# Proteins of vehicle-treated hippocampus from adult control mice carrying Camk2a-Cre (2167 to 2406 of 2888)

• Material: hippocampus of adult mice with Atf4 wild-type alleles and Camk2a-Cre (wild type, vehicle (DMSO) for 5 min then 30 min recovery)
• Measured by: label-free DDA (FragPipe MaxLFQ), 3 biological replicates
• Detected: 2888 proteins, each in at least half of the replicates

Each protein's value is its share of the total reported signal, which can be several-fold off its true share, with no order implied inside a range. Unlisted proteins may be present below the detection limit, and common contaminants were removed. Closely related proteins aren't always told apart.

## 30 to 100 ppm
Putative protein-lysine deacylase ABHD14B (Abhd14b); Acetyl-coenzyme A synthetase, cytoplasmic (Acss2); Adenylate cyclase type 2 (Adcy2); 1-acyl-sn-glycerol-3-phosphate acyltransferase alpha (Agpat1); 1-acyl-sn-glycerol-3-phosphate acyltransferase delta (Agpat4); Adenylate kinase 2, mitochondrial (Ak2); Alsin (Als2); Rabankyrin-5 (Ankfy1); AP-3 complex subunit mu-1 (Ap3m1); ATP synthase peripheral stalk subunit F6, mitochondrial (Atp5pf); Late secretory pathway protein AVL9 homolog (Avl9); B-cell receptor-associated protein 31 (Bcap31); Bridging integrator 2 (Bin2); Bisphosphoglycerate mutase (Bpgm); BRO1 domain-containing protein BROX (Brox); eIF5-mimic protein 2 (Bzw1); Cytochrome c oxidase assembly factor 7 (Coa7); COMM domain-containing protein 9 (Commd9); Copine-2 (Cpne2).
Dephospho-CoA kinase domain-containing protein (Dcakd); DCN1-like protein 1 (Dcun1d1); Diacylglycerol kinase iota (Dgki); Diacylglycerol kinase zeta (Dgkz); Dehydrogenase/reductase SDR family member 7 (Dhrs7); DnaJ homolog subfamily C member 8 (Dnajc8); Dedicator of cytokinesis protein 9 (Dock9); Developmentally-regulated GTP-binding protein 2 (Drg2); ER membrane protein complex subunit 2 (Emc2); Tissue factor (F3); Formin-binding protein 1 (Fnbp1); Far upstream element-binding protein 1 (Fubp1); 1,4-alpha-glucan-branching enzyme (Gbe1); Geranylgeranyl pyrophosphate synthase (Ggps1); Vesicle transport protein GOT1B (Golt1b); Glycerophosphocholine phosphodiesterase GPCPD1 (Gpcpd1); Glutathione S-transferase Mu 7 (Gstm7); Hepatoma-derived growth factor (Hdgf); Haloacid dehalogenase-like hydrolase domain-containing protein 3 (Hdhd3).
Adenosine 5'-monophosphoramidase HINT3 (Hint3); Hydroxymethylglutaryl-CoA synthase, cytoplasmic (Hmgcs1); Homer protein homolog 2 (Homer2); Importin-4 (Ipo4); T-cell immunomodulatory protein (Itfg1); Kinesin-associated protein 3 (Kifap3); Alpha-mannosidase 2C1 (Man2c1); MAP/microtubule affinity-regulating kinase 4 (Mark4); Malonyl-CoA decarboxylase, mitochondrial (Mlycd); Methionine-R-sulfoxide reductase B2, mitochondrial (Msrb2); Mitochondrial fission regulator 1-like (Mtfr1l); Phosphatidylinositol-3-phosphate phosphatase MTMR1 (Mtmr1); Neuroligin-1 (Nlgn1); U8 snoRNA-decapping enzyme (Nudt16); Protein OSCP1 (Oscp1); Serine/threonine-protein kinase OSR1 (Oxsr1); Protein-arginine deiminase type-2 (Padi2); ProSAAS (Pcsk1n); Programmed cell death protein 5 (Pdcd5).
3',5'-cyclic-AMP phosphodiesterase 4D (Pde4d); Phosphopentomutase (Pgm2); Phosphatidylinositol 4-phosphate 5-kinase type-1 alpha (Pip5k1a); Putative phospholipase B-like 2 (Plbd2); Peptidyl-prolyl cis-trans isomerase F, mitochondrial (Ppif); Serine/threonine-protein phosphatase 6 regulatory subunit 3 (Ppp6r3); Protein phosphatase PTC7 homolog (Pptc7); Protein prune homolog 2 (Prune2); Tyrosine-protein phosphatase non-receptor type 9 (Ptpn9); Ras-related protein Rab-9B (Rab9b); Ran GTPase-activating protein 1 (Rangap1); Oligoribonuclease, mitochondrial (Rexo2); Regulator of G-protein signaling 10 (Rgs10); Chaperone Ric-8A (Ric8a); mRNA cap guanine-N(7) methyltransferase (Rnmt); Ras suppressor protein 1 (Rsu1); Protein S100-A13 (S100a13); Seizure 6-like protein (Sez6l); Serine hydroxymethyltransferase, mitochondrial (Shmt2).
Vesicular glutamate transporter 2 (Slc17a6); Mitochondrial dicarboxylate carrier (Slc25a10); Mitochondrial coenzyme A transporter SLC25A42 (Slc25a42); Mitochondrial outer membrane protein SLC25A46 (Slc25a46); Sodium/hydrogen exchanger 6 (Slc9a6); Sphingomyelin phosphodiesterase (Smpd1); SPARC-like protein 1 (Sparcl1); Single-stranded DNA-binding protein, mitochondrial (Ssbp1); Striatin-interacting protein 1 (Strip1); Novel acetylcholine receptor chaperone (Tmem35a); Protein disulfide-isomerase TMX3 (Tmx3); Trafficking protein particle complex subunit 4 (Trappc4); Tumor protein p53-inducible protein 11 (Trp53i11); Protein tweety homolog 3 (Ttyh3); Thioredoxin domain-containing protein 9 (Txndc9); Ubiquitin-protein ligase E3A (Ube3a); Intermembrane lipid transfer protein VPS13A (Vps13a); Serine/threonine-protein kinase WNK2 (Wnk2).

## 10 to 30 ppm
Alanyl-tRNA editing protein Aarsd1 (Aarsd1); Mitochondrial potassium channel ATP-binding subunit (Abcb8); Alpha/beta hydrolase domain-containing protein 17B (Abhd17b); Acyl-CoA-binding domain-containing protein 6 (Acbd6); Proteasomal ubiquitin receptor ADRM1 (Adrm1); A-kinase anchor protein 7 isoform alpha (Akap7); Delta-1-pyrroline-5-carboxylate synthase (Aldh18a1); Annexin A11 (Anxa11); Rho GTPase-activating protein 23 (Arhgap23); Rho GTPase-activating protein 39 (Arhgap39).
E3 ubiquitin-protein ligase ARIH1 (Arih1); Asparagine synthetase [glutamine-hydrolyzing] (Asns); eIF5-mimic protein 1 (Bzw2); Voltage-dependent R-type calcium channel subunit alpha-1E (Cacna1e); Voltage-dependent L-type calcium channel subunit beta-3 (Cacnb3); Calcium/calmodulin-dependent protein kinase kinase 1 (Camkk1); Calpain-1 catalytic subunit (Capn1); Caprin-1 (Caprin1); Chromobox protein homolog 3 (Cbx3); Cell division cycle and apoptosis regulator protein 1 (Ccar1).
Coiled-coil domain-containing protein 22 (Ccdc22); Cadherin-13 (Cdh13); Choline/ethanolamine kinase (Chkb); Charged multivesicular body protein 2a (Chmp2a); Mitochondrial disaggregase (Clpb); Putative lipid scramblase CLPTM1 (Clptm1); Clavesin-2 (Clvs2); CKLF-like MARVEL transmembrane domain-containing protein 4 (Cmtm4); Coatomer subunit zeta-1 (Copz1); Oxygen-dependent coproporphyrinogen-III oxidase, mitochondrial (Cpox).
Serine/threonine-protein phosphatase CPPED1 (Cpped1); Carnitine O-palmitoyltransferase 2, mitochondrial (Cpt2); Casein kinase I isoform alpha (Csnk1a1); Casein kinase I isoform delta (Csnk1d); Catenin delta-1 (Ctnnd1); CXXC motif containing zinc binding protein (Czib); Disheveled-associated activator of morphogenesis 1 (Daam1); Putative hydrolase DDAH2 (Ddah2); Disco-interacting protein 2 homolog A (Dip2a); Disks large-associated protein 2 (Dlgap2).
Disks large-associated protein 3 (Dlgap3); DnaJ homolog subfamily B member 1 (Dnajb1); DnaJ homolog subfamily B member 2 (Dnajb2); DnaJ homolog subfamily C member 3 (Dnajc3); Developmentally-regulated GTP-binding protein 1 (Drg1); Thymidylate kinase (Dtymk); ER membrane protein complex subunit 3 (Emc3); ERO1-like protein alpha (Ero1a); 40-kDa huntingtin-associated protein (F8a1); F-box only protein 21 (Fbxo21).
L-fucose kinase (Fcsk); FAD synthase (Flad1); Filamin-A (Flna); FSD1-like protein (Fsd1l); Glutaryl-CoA dehydrogenase, mitochondrial (Gcdh); Glutamate--cysteine ligase regulatory subunit (Gclm); Glutamate receptor ionotropic, delta-1 (Grid1); Heterogeneous nuclear ribonucleoproteins C1/C2 (Hnrnpc); Hydroxysteroid dehydrogenase-like protein 2 (Hsdl2); Inosine-5'-monophosphate dehydrogenase 2 (Impdh2).
IQ motif and SEC7 domain-containing protein 3 (Iqsec3); Potassium voltage-gated channel subfamily A member 4 (Kcna4); Kv channel-interacting protein 4 (Kcnip4); Kinesin-like protein KIF3B (Kif3b); KIF-binding protein (Kifbp); Kelch-like protein 22 (Klhl22); Lysosome-associated membrane glycoprotein 2 (Lamp2); Phospholysine phosphohistidine inorganic pyrophosphate phosphatase (Lhpp); G-protein coupled receptor-associated protein LMBRD2 (Lmbrd2); Endoplasmic reticulum junction formation protein lunapark (Lnpk).
Leucine zipper transcription factor-like protein 1 (Lztfl1); Dual specificity mitogen-activated protein kinase kinase 6 (Map2k6); Malonyl-CoA-acyl carrier protein transacylase, mitochondrial (Mcat); LRP chaperone MESD (Mesd); Methionine aminopeptidase 2 (Metap2); Myeloid leukemia factor 2 (Mlf2); Mannosyl-oligosaccharide glucosidase (Mogs); Methylthioribose-1-phosphate isomerase (Mri1); Mitochondrial peptide methionine sulfoxide reductase (Msra); Myotubularin-related protein 12 (Mtmr12).
N-acetyl-D-glucosamine kinase (Nagk); NADH dehydrogenase [ubiquinone] 1 alpha subcomplex assembly factor 3 (Ndufaf3); Ephexin-1 (Ngef); Nuclear receptor-binding protein (Nrbp1); Neuropilin-1 (Nrp1); NudC domain-containing protein 3 (Nudcd3); Inositol polyphosphate 5-phosphatase OCRL (Ocrl); Platelet-activating factor acetylhydrolase IB subunit alpha1 (Pafah1b3); PALM2-AKAP2 fusion protein (Pakap); [Pyruvate dehydrogenase [acetyl-transferring]]-phosphatase 1, mitochondrial (Pdp1).
Phosphatidylinositol 4-kinase type 2-alpha (Pi4k2a); Phosphatidylinositol 3-kinase regulatory subunit alpha (Pik3r1); Serum paraoxonase/arylesterase 2 (Pon2); Protein phosphatase 1B (Ppm1b); Protein phosphatase 1 regulatory subunit 14A (Ppp1r14a); Serine/threonine-protein phosphatase 2A 55 kDa regulatory subunit B gamma isoform (Ppp2r2c); Serine/threonine-protein phosphatase 2A 55 kDa regulatory subunit B delta isoform (Ppp2r2d); Serine/threonine-protein phosphatase 2A 56 kDa regulatory subunit beta isoform (Ppp2r5b); 5'-AMP-activated protein kinase subunit gamma-2 (Prkag2); Protein arginine N-methyltransferase 8 (Prmt8).
6-pyruvoyl tetrahydrobiopterin synthase (Pts); Purine-rich element-binding protein gamma (Purg); Rab5 GDP/GTP exchange factor (Rabgef1); Retinol-binding protein 1 (Rbp1); RING finger protein 141 (Rnf141); Large ribosomal subunit protein eL29 (Rpl29); Small ribosomal subunit protein eS12 (Rps12); Ribosome-binding protein 1 (Rrbp1); RUN domain-containing protein 3A (Rundc3a); SUMO-activating enzyme subunit 1 (Sae1).
SEC23-interacting protein (Sec23ip); Selenoprotein W (Selenow); SERPINE1 mRNA-binding protein 1 (Serbp1); Seizure 6-like protein 2 (Sez6l2); Splicing factor 3B subunit 1 (Sf3b1); SH3 and multiple ankyrin repeat domains protein 1 (Shank1); Protein shisa-7 (Shisa7); Urea transporter 1 (Slc14a1); Proton-coupled zinc antiporter SLC30A1 (Slc30a1); SWI/SNF complex subunit SMARCC2 (Smarcc2).
SNARE-associated protein Snapin (Snapin); U1 small nuclear ribonucleoprotein A (Snrpa); Cytospin-B (Specc1); Serrate RNA effector molecule homolog (Srrt); Serine/threonine-protein kinase 32C (Stk32c); Surfeit locus protein 1 (Surf1); TBC1 domain family member 17 (Tbc1d17); Transducin beta-like protein 2 (Tbl2); Transforming growth factor-beta receptor-associated protein 1 (Tgfbrap1); Transmembrane emp24 domain-containing protein 2 (Tmed2).
Transportin-1 (Tnpo1); Trafficking protein particle complex subunit 6B (Trappc6b); Tetraspanin-14 (Tspan14); Tetratricopeptide repeat protein 1 (Ttc1); Tetratricopeptide repeat protein 19, mitochondrial (Ttc19); Tetratricopeptide repeat protein 9A (Ttc9); Ubiquitin-conjugating enzyme E2 Z (Ube2z); Ubiquitin domain-containing protein UBFD1 (Ubfd1); Ubiquitin recognition factor in ER-associated degradation protein 1 (Ufd1); Ubiquitin carboxyl-terminal hydrolase 15 (Usp15).
Vesicle-associated membrane protein 7 (Vamp7); Deubiquitinating protein VCPIP1 (Vcpip1); Vitamin K epoxide reductase complex subunit 1-like protein 1 (Vkorc1l1); Vacuolar protein sorting-associated protein 16 homolog (Vps16); WD repeat-containing protein 44 (Wdr44); Exportin-5 (Xpo5).